# Cricetulus griseus Ganab Neutral alpha-glucosidase AB [G3I064]

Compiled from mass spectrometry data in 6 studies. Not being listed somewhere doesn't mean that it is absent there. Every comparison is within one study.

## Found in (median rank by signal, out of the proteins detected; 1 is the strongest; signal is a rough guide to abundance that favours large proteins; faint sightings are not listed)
- CHO-K1GS cells [#62 of 4700 (1 study)]
- CHO-K1 cells [#140 of 3000 (5 studies, 67 to 220)]

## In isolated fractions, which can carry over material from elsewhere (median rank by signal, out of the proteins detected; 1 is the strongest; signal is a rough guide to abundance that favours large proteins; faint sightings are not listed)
- CHO cells, culture medium [#310 of 1400 (1 study)]